## Mus musculus Cnst (Consortin)

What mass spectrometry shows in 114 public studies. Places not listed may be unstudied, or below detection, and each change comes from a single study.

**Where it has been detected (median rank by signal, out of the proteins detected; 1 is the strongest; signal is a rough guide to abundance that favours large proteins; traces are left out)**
* retina	rank 1800 of 7300 (3 studies, 1700 to 3300)
* mast cells	rank 2500 of 6600 (1 study)
* MIN6 cells	rank 2800 of 8300 (1 study)
* dorsal root ganglion	rank 2800 of 7900 (3 studies, 1600 to 3600)
* brown adipose tissue	rank 2400 of 5600 (4 studies, 1900 to 3400)
* midbrain	rank 2500 of 5100 (1 study)
* striatum	rank 2600 of 5700 (5 studies, 2300 to 4100)
* brain endothelial cells	rank 2600 of 5100 (2 studies, 2100 to 3000)
* cerebellum	rank 2900 of 6500 (4 studies, 2600 to 3300)
* cortex	rank 2900 of 6700 (1 study)
* colon epithelium (Mus musculus with Citrobacter rodentium)	rank 3000 of 6300 (1 study)
* thalamus	rank 3600 of 8800 (1 study)
* large intestine	rank 3300 of 7300 (1 study)
* left atrium	rank 2900 of 5300 (2 studies, 2600 to 3100)
* right atrium	rank 3000 of 5500 (2 studies, 2700 to 3300)
* right ventricle	rank 2900 of 4900 (3 studies, 2300 to 2900)
* left ventricle	rank 2900 of 4900 (4 studies, 2600 to 3300)
* nucleus accumbens	rank 3100 of 5400 (1 study)
* heart	rank 2900 of 4800 (9 studies, middle half 2500 to 3200)
* peritoneal mast cells	rank 2900 of 4700 (1 study)
* spinal cord	rank 3600 of 6900 (1 study)
* colon epithelial cells	rank 3700 of 7300 (2 studies, 3000 to 4400)
* Th2 cells	rank 3700 of 7200 (1 study)
* cortical neurons	rank 3600 of 6900 (3 studies, 3400 to 4000)
* soleus muscle	rank 3100 of 4900 (2 studies, 3000 to 3300)
* thymus	rank 4100 of 7900 (2 studies, 3600 to 4500)
* hepatoma cells	rank 4300 of 8600 (1 study)
* cerebral cortex	rank 3900 of 6800 (4 studies, 910 to 4000)
* sciatic nerve	rank 4000 of 7000 (3 studies, 4000 to 4900)
* brain	rank 4000 of 6900 (11 studies, middle half 3400 to 4300)
* spleen	rank 4200 of 7300 (2 studies, 4000 to 4400)
* stomach	rank 4300 of 7400 (2 studies, 3700 to 4800)
* diaphragm	rank 3900 of 6100 (1 study)
* testis	rank 4600 of 8600 (3 studies, 1500 to 5600)
* liver sinusoidal endothelial cells	rank 4100 of 6500 (1 study)
* hippocampus	rank 4100 of 6800 (6 studies, 3000 to 4800)
* subcutaneous white adipose tissue	rank 4300 of 7100 (2 studies, 3800 to 4700)
* hippocampal neurons	rank 4500 of 8000 (1 study)
* primary neurons	rank 4900 of 9200 (1 study)
* neural retina	rank 4100 of 6200 (2 studies, 3200 to 4900)
* lung	rank 4300 of 7000 (5 studies, 2600 to 6200)
* tenocytes	rank 4100 of 6200 (1 study)
* intestine	rank 4600 of 7800 (2 studies, 4100 to 5100)
* pancreatic islets	rank 4500 of 7200 (4 studies, 3500 to 5800)
* prefrontal cortex	rank 4200 of 6200 (1 study)
* intestinal epithelial cells	rank 4600 of 7300 (1 study)
* gonadal adipose tissue	rank 4300 of 6400 (1 study)
* liver	rank 4700 of 7200 (2 studies, 4000 to 5400)
* CD4+ T cells	rank 4700 of 7400 (3 studies, 4400 to 5200)
* skeletal muscle	rank 4900 of 7500 (2 studies, 4000 to 5800)
* peritoneal macrophages	rank 4700 of 6800 (1 study)
* cytotoxic T cells	rank 4600 of 6800 (2 studies, 4600 to 4700)
* glomeruli	rank 5700 of 9700 (1 study)
* kidney	rank 5800 of 9000 (2 studies, 4300 to 7300)
* fibroblasts	rank 5500 of 7900 (1 study)

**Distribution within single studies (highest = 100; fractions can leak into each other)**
* heart 100, lung 85, skeletal muscle 62, large intestine 56, down to bone marrow 21
* dorsal root ganglion 100, sciatic nerve 53, paw skin 46, dorsal spinal cord 30
* fractions of neural stem cells: nucleus 100, whole 72, cytosol 18

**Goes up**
* cultured dorsal root ganglion explants of adult wild-type mice | oxaliplatin (50 uM, 48 h) vs vehicle | 1.5x (n=4)
* mouse EPP2 pancreatic cancer cells with doxycycline-induced Cas9 | 50 nM rapamycin (40 h) vs DMSO in Elp3 knockout cells | 3.4x (n=5)
* inguinal white adipose tissue of adult male C57BL/6J mice | high-fat diet-induced obesity vs chow-fed control | 1.5x (n=5)
* conditioned medium from ex vivo cultured perigonadal adipose tissue of adult male C57BL/6J mice | overfeeding-induced obesity vs ad libitum obesity | 1.7x (n=5)
* subcutaneous white adipose tissue of male C57BL/6J mice | cold (5 °C) vs thermoneutral (30 °C), 3 weeks | 2.9x (n=5)
* white adipose tissue of mice | 5% protein vs 20% protein diet, both high-carbohydrate, wild type | 2.1x (n=4)

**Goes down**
* primary B cells from mouse lymph nodes, activated in culture | LPS + IL-4 stimulation vs naive | 4x (n=3)
* CD19+ B cells sorted from lymph nodes of adult C57BL/6 mice | LPS and IL-4 (24 h) vs naive | 2.2x (n=3)
* B cells purified from lymph nodes of adult C57BL/6 mice | anti-IgM (40 h) vs naive | 4.2x (n=3)
* B cells purified from lymph nodes of adult C57BL/6 mice | anti-IgM + anti-CD40 (40 h) vs naive | 9.5x (n=3)
* interscapular brown adipose tissue of mice | high-fat diet vs normal chow diet | 1.8x (n=4)
* brown adipose tissue of mice | Emc3 knockout vs floxed control | 2.1x (n=3)
* primary CD4+ T cells from mice transduced with an empty vector | CD3/CD28 activation for 48 h vs non-stimulated, empty vector | 1.6x (n=4)
* gastrocnemius muscle of adult male mice | muscle-specific Taz knockout vs wild type, both on high-fat control diet | 1.7x (n=5)
* gastrocnemius muscle of adult male mice | muscle-specific Taz knockout vs wild type, both on high-fat diet with fish oil | 1.5x (n=4)
* heart tissue of mice | heterozygous Chchd10 mutant knock-in vs wild type | 1.8x (n=4)
* primary hepatocytes isolated from liver of adult male C57BL/6NTac mice and 2D-cultured vs liver of adult male C57BL/6NTac mice | 24 h 2D culture of primary hepatocytes vs whole liver | quantified only in Liver (n=8)
* right ventricle of mice | Pkp2 conditional knockout vs control | 1.3x (n=5)
* sorted male germ cells from mouse testis | zygotene vs leptotene spermatocytes | 2.3x (n=3)

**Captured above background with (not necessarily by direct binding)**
* streptavidin pull-downs from L3-L5 dorsal root ganglia of adult mice fed biotin water | Advillin-Cre TurboID vs Cre-negative control, both given biotin water | 5x (n=8)
* streptavidin pull-downs of APEX2-biotinylated proteins from the substantia nigra pars compacta of adult mice with Anxa1-Cre-targeted dopamine neurons | Anxa1-Cre APEX2 pull-down vs Cre-negative control, Lrrk2 G2019S vehicle | 5.8x (n=3)

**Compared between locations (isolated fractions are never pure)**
* Mus musculus | dorsal spinal cord vs dorsal root ganglia | 3.3x lower (n=6)
* Mus musculus nuclear extract | lung vs liver, ZT10 | 3.4x higher (n=3)
* mouse neural stem cells | nucleus vs cytosol | 4.1x higher (n=4)

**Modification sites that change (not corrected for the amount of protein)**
* S291 phosphorylation (Q8CBC4): cultured hippocampal neurons from mouse embryos (DIV21) | high KCl (56 mM, 5 min) vs low KCl (5.6 mM, 5 min) | 1.5x higher (n=4)
* S36 phosphorylation (Q8CBC4): mouse 3T3-L1 adipocytes differentiated in culture | insulin (100 nM, 10 min) vs no insulin, in control cells | 10x higher (n=6)
* S36 phosphorylation (Q8CBC4): mouse 3T3-L1 adipocytes differentiated in culture | insulin (100 nM, 10 min) vs no insulin, in TNF-treated cells | 13x higher (n=4)